## Bos taurus Fibrillin 2 (FBN2)

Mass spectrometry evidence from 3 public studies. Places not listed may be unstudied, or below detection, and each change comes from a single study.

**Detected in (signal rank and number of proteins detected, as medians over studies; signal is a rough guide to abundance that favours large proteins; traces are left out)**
  rumen epithelium — rank 70 of 3000 (1 study)

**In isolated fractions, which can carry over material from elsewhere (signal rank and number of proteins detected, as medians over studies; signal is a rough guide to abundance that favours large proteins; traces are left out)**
  ovarian cortex, decellularized extracellular matrix — rank 540 of 1900 (1 study)

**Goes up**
  TNFα/IL-6/sIL-6R cytokines vs untreated [culture medium of knee articular cartilage explants from 1-2-week-old calves]: 6.5× (n=3)
  injury plus cytokines vs untreated [culture medium of knee articular cartilage explants from 1-2-week-old calves]: 8.4× (n=3)

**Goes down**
  dexamethasone vs none, both with injury plus cytokines [culture medium of knee articular cartilage explants from 1-2-week-old calves]: 9.3× (n=3)